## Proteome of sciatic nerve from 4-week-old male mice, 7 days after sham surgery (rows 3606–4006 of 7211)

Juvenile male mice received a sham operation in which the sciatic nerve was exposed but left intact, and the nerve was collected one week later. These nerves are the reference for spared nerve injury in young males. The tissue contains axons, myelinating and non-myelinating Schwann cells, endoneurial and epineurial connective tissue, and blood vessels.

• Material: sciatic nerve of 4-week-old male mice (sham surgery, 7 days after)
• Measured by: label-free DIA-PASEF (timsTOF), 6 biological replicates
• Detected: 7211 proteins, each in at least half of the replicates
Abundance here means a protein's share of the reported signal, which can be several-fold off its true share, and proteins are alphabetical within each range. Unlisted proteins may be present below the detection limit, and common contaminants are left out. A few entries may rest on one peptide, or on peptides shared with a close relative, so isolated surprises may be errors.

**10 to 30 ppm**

| Gene name | Description |
| --- | --- |
| Aars2 | Alanine--tRNA ligase, mitochondrial |
| Abca5 | Cholesterol transporter ABCA5 |
| Abcd1 | ATP-binding cassette sub-family D member 1 |
| Abhd5 | 1-acylglycerol-3-phosphate O-acyltransferase ABHD5 |
| Abi2 | Abl interactor 2 |
| Acap2 | Arf-GAP with coiled-coil, ANK repeat and PH domain-containing protein 2 |
| Acp6 | Lysophosphatidic acid phosphatase type 6 |
| Acsl3 | Fatty acid CoA ligase Acsl3 |
| Adam9 | Disintegrin and metalloproteinase domain-containing protein 9 |
| Aga | N(4)-(beta-N-acetylglucosaminyl)-L-asparaginase |
| Agpat5 | 1-acyl-sn-glycerol-3-phosphate acyltransferase epsilon |
| Aif1 | Allograft inflammatory factor 1 |
| Aimp2 | Aminoacyl tRNA synthase complex-interacting multifunctional protein 2 |
| Akap2 |  |
| Aldh1a7 | Aldehyde dehydrogenase, cytosolic 1 |
| Alox15 | Polyunsaturated fatty acid lipoxygenase ALOX15 |
| Ampd1 | AMP deaminase 1 |
| Anapc1 | Anaphase-promoting complex subunit 1 |
| Anapc2 | Anaphase-promoting complex subunit 2 |
| Ankh | Mineralization regulator ANKH |
| Ap3s2 | AP-3 complex subunit sigma-2 |
| Apba1 | Amyloid-beta A4 precursor protein-binding family A member 1 |
| Appl2 | DCC-interacting protein 13-beta |
| Arfgef2 | Brefeldin A-inhibited guanine nucleotide-exchange protein 2 |
| Arhgap10 | Rho GTPase-activating protein 10 |
| Arhgap18 | Rho GTPase-activating protein 18 |
| Arhgap24 | Rho GTPase-activating protein 24 |
| Arhgap35 | Rho GTPase-activating protein 35 |
| Arl2bp | ADP-ribosylation factor-like protein 2-binding protein |
| Arsa | Arylsulfatase A |
| Asap2 | Arf-GAP with SH3 domain, ANK repeat and PH domain-containing protein 2 |
| Ate1 | Arginyl-tRNA--protein transferase 1 |
| Atf1/Creb1 | Cyclic AMP-dependent transcription factor ATF-1 |
| Bag6 | Large proline-rich protein BAG6 |
| Bcs1l | Mitochondrial chaperone BCS1 |
| Bola1 | BolA-like protein 1 |
| C2 | Complement C2 |
| Ca13 | Carbonic anhydrase 13 |
| Ca14 | Carbonic anhydrase 14 |
| Camk1d | Calcium/calmodulin-dependent protein kinase type 1D |
| Cc2d1a | Coiled-coil and C2 domain-containing protein 1A |
| Ccdc127 | Coiled-coil domain-containing protein 127 |
| Ccdc25 | Coiled-coil domain-containing protein 25 |
| Ccdc43 | Coiled-coil domain-containing protein 43 |
| Ccdc90b | Coiled-coil domain-containing protein 90B, mitochondrial |
| Ccs | Copper chaperone for superoxide dismutase |
| Cd14 | Monocyte differentiation antigen CD14 |
| Cdc37l1 | Hsp90 co-chaperone Cdc37-like 1 |
| Cdk4 | Cyclin-dependent kinase 4 |
| Cemip2 | Cell surface hyaluronidase |
| Cetn2 | Centrin-2 |
| Cfap20 | Cilia- and flagella-associated protein 20 |
| Cfap36 | Cilia- and flagella-associated protein 36 |
| Ciao1 | Probable cytosolic iron-sulfur protein assembly protein CIAO1 |
| Clns1a | Methylosome subunit pICln |
| Clptm1l | Lipid scramblase CLPTM1L |
| Cmtr1 | Cap-specific mRNA (nucleoside-2'-O-)-methyltransferase 1 |
| Cnn1 | Calponin-1 |
| Cog5 | Conserved oligomeric Golgi complex subunit 5 |
| Colec12 | Collectin-12 |
| Cpb2 | Carboxypeptidase B2 |
| Cpe | Carboxypeptidase E |
| Creld2 | Protein disulfide isomerase Creld2 |
| Crlf3 | Cytokine receptor-like factor 3 |
| Crot | Peroxisomal carnitine O-octanoyltransferase |
| Crp | C-reactive protein |
| Csnk1d/Csnk1e | Casein kinase I isoform delta |
| Csnk1g1/Csnk1g2/Csnk1g3 | Casein kinase I isoform gamma-1 |
| Ctcf | Transcriptional repressor CTCF |
| Cuedc2 | CUE domain-containing protein 2 |
| Cuta | Protein CutA |
| Cyp2e1 | Cytochrome P450 2E1 |
| D3Ertd751e | UPF0462 protein C4orf33 homolog |
| D8Ertd738e | Leydig cell tumor 10 kDa protein homolog |
| Dap | Death-associated protein 1 |
| Dapk3 | Death-associated protein kinase 3 |
| Dennd4c | DENN domain-containing protein 4C |
| Dera | Deoxyribose-phosphate aldolase |
| Dhodh | Dihydroorotate dehydrogenase (quinone), mitochondrial |
| Dip2a | Disco-interacting protein 2 homolog A |
| Diras2 | GTP-binding protein Di-Ras2 |
| Dis3 | Exosome complex exonuclease RRP44 |
| Dlg2 | Disks large homolog 2 |
| Dlgap4 | Disks large-associated protein 4 |
| Dmxl2 | DmX-like protein 2 |
| Dnajb2 | DnaJ homolog subfamily B member 2 |
| Dnajb6 | DnaJ homolog subfamily B member 6 |
| Dnajc17 | DnaJ homolog subfamily C member 17 |
| Dnajc6/Gak | Auxilin |
| Dnajc9 | DnaJ homolog subfamily C member 9 |
| Dock10 | Dedicator of cytokinesis protein 10 |
| Dock2 | Dedicator of cytokinesis protein 2 |
| Dpp9 | Dipeptidyl peptidase 9 |
| Dtd2 | D-aminoacyl-tRNA deacylase 2 |
| Eef1e1 | Eukaryotic translation elongation factor 1 epsilon-1 |
| Eepd1 | Endonuclease/exonuclease/phosphatase family domain-containing protein 1 |
| Ehhadh | Peroxisomal bifunctional enzyme |
| Eif2ak2 | Interferon-induced, double-stranded RNA-activated protein kinase |
| Eif2b1 | Translation initiation factor eIF2B subunit alpha |
| Eif4g3 | Eukaryotic translation initiation factor 4 gamma 3 |
| Elovl5 | Very long chain fatty acid elongase 5 |
| Elp2 | Elongator complex protein 2 |
| Eml3 | Echinoderm microtubule-associated protein-like 3 |
| Epb41l4b | Band 4.1-like protein 4B |
| Ephb2 | Ephrin type-B receptor 2 |
| Eps8 | Epidermal growth factor receptor kinase substrate 8 |
| Erlec1 | Endoplasmic reticulum lectin 1 |
| Exosc8 | Exosome complex component RRP43 |
| Fadd | FAS-associated death domain protein |
| Fam114a2 | Protein FAM114A2 |
| Farp2 | FERM, ARHGEF and pleckstrin domain-containing protein 2 |
| Fbxo22 | F-box only protein 22 |
| Fbxo3 | F-box only protein 3 |
| Fcsk | L-fucose kinase |
| Fen1 | Flap endonuclease 1 |
| Fip1l1 | Pre-mRNA 3'-end-processing factor FIP1 |
| Fmo5 | Flavin-containing monooxygenase 5 |
| Fndc3a | Fibronectin type-III domain-containing protein 3A |
| Fndc3b | Fibronectin type III domain-containing protein 3B |
| Galnt16 | Polypeptide N-acetylgalactosaminyltransferase 16 |
| Get4 | Golgi to ER traffic protein 4 homolog |
| Gfer | FAD-linked sulfhydryl oxidase ALR |
| Gfra1 | GDNF family receptor alpha-1 |
| Ggps1 | Geranylgeranyl pyrophosphate synthase |
| Gldn | Gliomedin |
| Glrx5 | Glutaredoxin-related protein 5, mitochondrial |
| Gm10881 |  |
| Gmfg | Glia maturation factor gamma |
| Golga3 | Golgin subfamily A member 3 |
| Gorasp1 | Golgi reassembly-stacking protein 1 |
| Gosr1 | Golgi SNAP receptor complex member 1 |
| Gpam | Glycerol-3-phosphate acyltransferase 1, mitochondrial |
| Gpcpd1 | Glycerophosphocholine phosphodiesterase GPCPD1 |
| Gpr37l1 | G-protein coupled receptor 37-like 1 |
| Gtpbp4 | GTP-binding protein 4 |
| Gys1 | Glycogen [starch] synthase, muscle |
| Hdac2 | Histone deacetylase 2 |
| Hdac6 | Protein deacetylase HDAC6 |
| Hectd3 | E3 ubiquitin-protein ligase HECTD3 |
| Hmbs | Porphobilinogen deaminase |
| Hs1bp3 | HCLS1-binding protein 3 |
| Hspbp1 | Hsp70-binding protein 1 |
| Htatip2 | Protein HTATIP2 |
| Ift140 | Intraflagellar transport protein 140 homolog |
| Igfals | Insulin-like growth factor-binding protein complex acid labile subunit |
| Ighv1-61/Ighv1-62-3/Ighv1-72 | Ig heavy chain V region 3 |
| Iglon5 | IgLON family member 5 |
| Inpp4a | Inositol polyphosphate-4-phosphatase type I A |
| Inpp5k | Inositol polyphosphate 5-phosphatase K |
| Inppl1 | Phosphatidylinositol 3,4,5-trisphosphate 5-phosphatase 2 |
| Ints2 | Integrator complex subunit 2 |
| Irf3 | Interferon regulatory factor 3 |
| Itch | E3 ubiquitin-protein ligase Itchy |
| Ivns1abp | Influenza virus NS1A-binding protein homolog |
| Jagn1 | Protein jagunal homolog 1 |
| Jpt1 | Jupiter microtubule associated homolog 1 |
| Jpt2 | Jupiter microtubule associated homolog 2 |
| Kcna2 | Potassium voltage-gated channel subfamily A member 2 |
| Khnyn | Protein KHNYN |
| Kpna2 | Importin subunit alpha-1 |
| Kpna4 | Importin subunit alpha-3 |
| Lamtor2 | Ragulator complex protein LAMTOR2 |
| Letmd1 | LETM1 domain-containing protein 1 |
| Lhfpl6 | LHFPL tetraspan subfamily member 6 protein |
| Lhpp | Phospholysine phosphohistidine inorganic pyrophosphate phosphatase |
| Lig3 | DNA ligase 3 |
| Lmf2 | Lipase maturation factor 2 |
| Lrba | Lipopolysaccharide-responsive and beige-like anchor protein |
| Lrch3 | DISP complex protein LRCH3 |
| Lrrc8a | Volume-regulated anion channel subunit LRRC8A |
| Lrrc8c | Volume-regulated anion channel subunit LRRC8C |
| Lsm6 | U6 snRNA-associated Sm-like protein LSm6 |
| Macrod1 | ADP-ribose glycohydrolase MACROD1 |
| Mad2l1 | Mitotic spindle assembly checkpoint protein MAD2A |
| Magi2 | Membrane-associated guanylate kinase, WW and PDZ domain-containing protein 2 |
| Manba | Beta-mannosidase |
| Map3k4 | Mitogen-activated protein kinase kinase kinase 4 |
| Mapkap1 | Target of rapamycin complex 2 subunit MAPKAP1 |
| Mapkapk2 | MAP kinase-activated protein kinase 2 |
| Mark2 | Serine/threonine-protein kinase MARK2 |
| Mboat2 | Membrane-bound glycerophospholipid O-acyltransferase 2 |
| Mcm5 | DNA replication licensing factor MCM5 |
| Mcm7 | DNA replication licensing factor MCM7 |
| Mest | Mesoderm-specific transcript protein |
| Micu2 | Calcium uptake protein 2, mitochondrial |
| Mindy2 | Ubiquitin carboxyl-terminal hydrolase MINDY-2 |
| Mindy3 | Ubiquitin carboxyl-terminal hydrolase MINDY-3 |
| Mmab | Corrinoid adenosyltransferase MMAB |
| Mon2 | Protein MON2 homolog |
| Mpc2 | Mitochondrial pyruvate carrier 2 |
| Mrpl12 | Large ribosomal subunit protein bL12m |
| Mrpl13 | Large ribosomal subunit protein uL13m |
| Mrpl19 | Large ribosomal subunit protein bL19m |
| Mrpl24 | Large ribosomal subunit protein uL24m |
| Mrpl44 | Large ribosomal subunit protein mL44 |
| Mrpl45 | Large ribosomal subunit protein mL45 |
| Mrps22 | Small ribosomal subunit protein mS22 |
| Mrps26 | Small ribosomal subunit protein mS26 |
| Mrps5 | Small ribosomal subunit protein uS5m |
| Mta1 | Metastasis-associated protein MTA1 |
| Mtfr1l | Mitochondrial fission regulator 1-like |
| Mtm1 | Myotubularin |
| Mtmr6 | Phosphatidylinositol-3,5-bisphosphate 3-phosphatase MTMR6 |
| Mtr | Methionine synthase |
| Mturn | Maturin |
| Mup3 | Major urinary protein 3 |
| Mustn1 | Musculoskeletal embryonic nuclear protein 1 |
| Myo7a | Unconventional myosin-VIIa |
| Myoc | Myocilin |
| Myorg | Myogenesis-regulating glycosidase |
| Naa10/Naa11 | N-alpha-acetyltransferase 10 |
| Naa25 | N-alpha-acetyltransferase 25, NatB auxiliary subunit |
| Nasp | Nuclear autoantigenic sperm protein |
| Ncbp3 | Nuclear cap-binding protein subunit 3 |
| Nck2 | Cytoplasmic protein NCK2 |
| Nde1 | Nuclear distribution protein nudE homolog 1 |
| Ndrg3 | Protein NDRG3 |
| Ndufaf1 | Complex I intermediate-associated protein 30, mitochondrial |
| Ndufaf3 | NADH dehydrogenase [ubiquinone] 1 alpha subcomplex assembly factor 3 |
| Nectin2 | Nectin-2 |
| Nfkb2 | Nuclear factor NF-kappa-B p100 subunit |
| Nfu1 | NFU1 iron-sulfur cluster scaffold homolog, mitochondrial |
| Ngly1 | Peptide-N(4)-(N-acetyl-beta-glucosaminyl)asparagine amidase |
| Nhp2 | H/ACA ribonucleoprotein complex subunit 2 |
| Nisch | Nischarin |
| Nrp1 | Neuropilin-1 |
| Ntmt1 | N-terminal Xaa-Pro-Lys N-methyltransferase 1 |
| Nudt14 | Uridine diphosphate glucose pyrophosphatase NUDT14 |
| Nudt16 | U8 snoRNA-decapping enzyme |
| Nudt4 | Diphosphoinositol polyphosphate phosphohydrolase 2 |
| Nudt6 | Nucleoside diphosphate-linked moiety X motif 6 |
| Nudt9 | ADP-ribose pyrophosphatase, mitochondrial |
| Nufip2 | FMR1-interacting protein NUFIP2 |
| Oasl1 | 2'-5'-oligoadenylate synthase-like protein 1 |
| Osbpl10/Osbpl11 | Oxysterol-binding protein-related protein 10 |
| Osbpl8 | Oxysterol-binding protein-related protein 8 |
| Osgep | tRNA N6-adenosine threonylcarbamoyltransferase |
| P2rx4 | P2X purinoceptor 4 |
| P3h3 | Prolyl 3-hydroxylase 3 |
| Paqr6 | Membrane progestin receptor delta |
| Parp4 | Protein mono-ADP-ribosyltransferase PARP4 |
| Pcbd2 | Pterin-4-alpha-carbinolamine dehydratase 2 |
| Pde1c | Dual specificity calcium/calmodulin-dependent 3',5'-cyclic nucleotide phosphodiesterase 1C |
| Pdpk1 | 3-phosphoinositide-dependent protein kinase 1 |
| Pdpr | Pyruvate dehydrogenase phosphatase regulatory subunit, mitochondrial |
| Pggt1b | Geranylgeranyl transferase type-1 subunit beta |
| Pigs | GPI-anchor transamidase component PIGS |
| Pigt | GPI-anchor transamidase component PIGT |
| Pik3c3 | Phosphatidylinositol 3-kinase catalytic subunit type 3 |
| Pin4 | Peptidyl-prolyl cis-trans isomerase NIMA-interacting 4 |
| Pitpnc1 | Cytoplasmic phosphatidylinositol transfer protein 1 |
| Pkd2 | Polycystin-2 |
| Pkhd1l1 | Fibrocystin-L |
| Pla2g15 | Lysosomal phospholipase A and acyltransferase |
| Pla2g4a | Cytosolic phospholipase A2 |
| Plbd2 | Putative phospholipase B-like 2 |
| Plrg1 | Pleiotropic regulator 1 |
| Plxnb3 | Plexin-B3 |
| Pmpcb | Mitochondrial-processing peptidase subunit beta |
| Pofut2 | GDP-fucose protein O-fucosyltransferase 2 |
| Poglut2 | Protein O-glucosyltransferase 2 |
| Polr2b | DNA-directed RNA polymerase II subunit RPB2 |
| Polr2e | DNA-directed RNA polymerases I, II, and III subunit RPABC1 |
| Ppcs | Phosphopantothenate--cysteine ligase |
| Ppig | Peptidyl-prolyl cis-trans isomerase G |
| Ppp4c | Serine/threonine-protein phosphatase 4 catalytic subunit |
| Pptc7 | Protein phosphatase PTC7 homolog |
| Pqbp1 | Polyglutamine-binding protein 1 |
| Psme3 | Proteasome activator complex subunit 3 |
| Psme4 | Proteasome activator complex subunit 4 |
| Ptgs1 | Prostaglandin G/H synthase 1 |
| Ptk2 | Focal adhesion kinase 1 |
| Ptpmt1 | Phosphatidylglycerophosphatase and protein-tyrosine phosphatase 1 |
| Ptpn13 | Tyrosine-protein phosphatase non-receptor type 13 |
| Ptpn9 | Tyrosine-protein phosphatase non-receptor type 9 |
| Qprt | Nicotinate-nucleotide pyrophosphorylase [carboxylating] |
| Rab33a/Rab33b | Ras-related protein Rab-33A |
| Rab39a/Rab39b | Ras-related protein Rab-39A |
| Rab3c | Ras-related protein Rab-3C |
| Rab9a | Ras-related protein Rab-9A |
| Ralbp1 | RalA-binding protein 1 |
| Rbck1 | RanBP-type and C3HC4-type zinc finger-containing protein 1 |
| Rbm12 | RNA-binding protein 12 |
| Rbm17 | Splicing factor 45 |
| Rbm25 | RNA-binding protein 25 |
| Reep1 | Receptor expression-enhancing protein 1 |
| Rell1 | RELT-like protein 1 |
| Rfc4 | Replication factor C subunit 4 |
| Rilpl1 | RILP-like protein 1 |
| Rnf126 | E3 ubiquitin-protein ligase RNF126 |
| Rpa1 | Replication protein A 70 kDa DNA-binding subunit |
| Rpa2 | Replication protein A 32 kDa subunit |
| Rtn2 | Reticulon-2 |
| S100a16 | Protein S100-A16 |
| Saraf | Store-operated calcium entry-associated regulatory factor |
| Sart1 | U4/U6.U5 tri-snRNP-associated protein 1 |
| Scfd2 | Sec1 family domain-containing protein 2 |
| Sdf4 | 45 kDa calcium-binding protein |
| Sec11c | Signal peptidase complex catalytic subunit SEC11C |
| Sec14l2 | SEC14-like protein 2 |
| Sec16a | Protein transport protein Sec16A |
| Sec24a | Protein transport protein Sec24A |
| Seh1l | Nucleoporin SEH1 |
| Selenon | Selenoprotein N |
| Selenos | Selenoprotein S |
| Selenot | Thioredoxin reductase-like selenoprotein T |
| Sema3b | Semaphorin-3B |
| Serpinb8 | Serpin B8 |
| Sf3b5 | Splicing factor 3B subunit 5 |
| Sf3b6 | Splicing factor 3B subunit 6 |
| Sfr1 | Swi5-dependent recombination DNA repair protein 1 homolog |
| Sh3tc2 | SH3 domain and tetratricopeptide repeat-containing protein 2 |
| Shmt1/Shmt2 | Serine hydroxymethyltransferase, cytosolic |
| Sipa1 | Signal-induced proliferation-associated protein 1 |
| Slc12a1/Slc12a2 | Solute carrier family 12 member 1 |
| Slc12a9 | Solute carrier family 12 member 9 |
| Slc20a2 | Sodium-dependent phosphate transporter 2 |
| Slc25a35 | Solute carrier family 25 member 35 |
| Slc30a7 | Zinc transporter 7 |
| Slc35f6 | Solute carrier family 35 member F6 |
| Slc4a4 | Electrogenic sodium bicarbonate cotransporter 1 |
| Slc9a6 | Sodium/hydrogen exchanger 6 |
| Smarca2/Smarca4 | SWI/SNF-related matrix-associated actin-dependent regulator of chromatin subfamily A member 2 |
| Smndc1 | Survival of motor neuron-related-splicing factor 30 |
| Smu1 | WD40 repeat-containing protein SMU1 |
| Son | Protein SON |
| Sos1 | Son of sevenless homolog 1 |
| Sp100 | Nuclear autoantigen Sp-100 |
| Sptlc1 | Serine palmitoyltransferase 1 |
| Sptlc2 | Serine palmitoyltransferase 2 |
| Srpra | Signal recognition particle receptor subunit alpha |
| Srsf10 | Serine/arginine-rich splicing factor 10 |
| Ssu72 | RNA polymerase II subunit A C-terminal domain phosphatase SSU72 |
| Stambp | STAM-binding protein |
| Stard3nl | STARD3 N-terminal-like protein |
| Stard5 | StAR-related lipid transfer protein 5 |
| Stk38l | Serine/threonine-protein kinase 38-like |
| Stmn3 | Stathmin-3 |
| Stra6 | Receptor for retinol uptake STRA6 |
| Suox | Sulfite oxidase, mitochondrial |
| Surf1 | Surfeit locus protein 1 |
| Svip | Small VCP/p97-interacting protein |
| Syn2 | Synapsin-2 |
| Synpo | Synaptopodin |
| Synpo2 | Synaptopodin-2 |
| Syt11 | Synaptotagmin-11 |
| Taco1 | Translational activator of cytochrome c oxidase 1 |
| Tax1bp1 | Tax1-binding protein 1 homolog |
| Tbc1d22a | TBC1 domain family member 22A |
| Tbcc | Tubulin-specific chaperone C |
| Tdrd7 | Tudor domain-containing protein 7 |
| Tdrkh | Tudor and KH domain-containing protein |
| Tesc | Calcineurin B homologous protein 3 |
| Tfip11 | Tuftelin-interacting protein 11 |
| Tfrc | Transferrin receptor protein 1 |
| Thumpd3 | tRNA (guanine(6)-N(2))-methyltransferase THUMP3 |
| Tmem100 | Transmembrane protein 100 |
| Tmem119 | Transmembrane protein 119 |
| Tmem201 | Transmembrane protein 201 |
| Tmem245 | Transmembrane protein 245 |
| Tmlhe | Trimethyllysine dioxygenase, mitochondrial |
| Tmtc3 | Protein O-mannosyl-transferase TMTC3 |
| Top3b | DNA topoisomerase 3-beta-1 |
| Tpcn1 | Two pore calcium channel protein 1 |
| Trappc12 | Trafficking protein particle complex subunit 12 |
| Trarg1 | Trafficking regulator of GLUT4 1 |
| Trim32 | E3 ubiquitin-protein ligase TRIM32 |
| Trim36 | E3 ubiquitin-protein ligase Trim36 |
| Trim47 | E3 ubiquitin-protein ligase TRIM47 |
| Trip12 | E3 ubiquitin-protein ligase TRIP12 |
| Tut7 | Terminal uridylyltransferase 7 |
| Ube2e1/Ube2e2/Ube2e3 | Ubiquitin-conjugating enzyme E2 E1 |
| Ube2h | Ubiquitin-conjugating enzyme E2 H |
| Ubqln2 | Ubiquilin-2 |
| Uckl1 | Uridine-cytidine kinase-like 1 |
| Uevld | Ubiquitin-conjugating enzyme E2 variant 3 |
| Ufsp2 | Ufm1-specific protease 2 |
| Unc45a | Protein unc-45 homolog A |
| Use1 | Vesicle transport protein USE1 |
| Usp10 | Ubiquitin carboxyl-terminal hydrolase 10 |
| Usp12/Usp46 | Ubiquitin carboxyl-terminal hydrolase 12 |
| Usp4 | Ubiquitin carboxyl-terminal hydrolase 4 |
| Usp8 | Ubiquitin carboxyl-terminal hydrolase 8 |
| Vamp7 | Vesicle-associated membrane protein 7 |
| Vcam1 | Vascular cell adhesion protein 1 |
| Vps52 | Vacuolar protein sorting-associated protein 52 homolog |
| Vps53 | Vacuolar protein sorting-associated protein 53 homolog |
| Wbp11 | WW domain-binding protein 11 |
| Wdr11 | WD repeat-containing protein 11 |
| Wdr7 | WD repeat-containing protein 7 |
| Wls | Protein wntless homolog |
| Wwp1 | NEDD4-like E3 ubiquitin-protein ligase WWP1 |
| Yjefn3 | YjeF N-terminal domain-containing protein 3 |
| Yme1l1 | ATP-dependent zinc metalloprotease YME1L1 |
| Zc3h15 | Zinc finger CCCH domain-containing protein 15 |
| Zdhhc20 | Palmitoyltransferase ZDHHC20 |
| Zeb2 | Zinc finger E-box-binding homeobox 2 |
| Znf512 | Zinc finger protein 512 |
| Znf638 | Zinc finger protein 638 |
| Zpr1 | Zinc finger protein ZPR1 |
| Zw10 | Centromere/kinetochore protein zw10 homolog |